**WBGene00009006, Phosphoacetylglucosamine mutase in Caenorhabditis elegans**

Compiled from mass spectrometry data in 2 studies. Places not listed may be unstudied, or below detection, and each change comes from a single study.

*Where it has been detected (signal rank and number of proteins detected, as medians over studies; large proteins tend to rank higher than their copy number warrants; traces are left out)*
• gravid adult	rank 550 of 3400 (1 study)

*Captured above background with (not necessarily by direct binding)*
• anti-FLAG immunoprecipitates from benzonase-treated extracts of Caenorhabditis elegans embryos | TEBP-1::3xFLAG IP vs untagged N2 IP | 2.1× (n=4, technical repeats)
• anti-MYC immunoprecipitates from embryo extracts of Caenorhabditis elegans | LIN-40::MYC pull-down vs untagged N2 control | quantified only in LIN-40::MYC IP (n=4)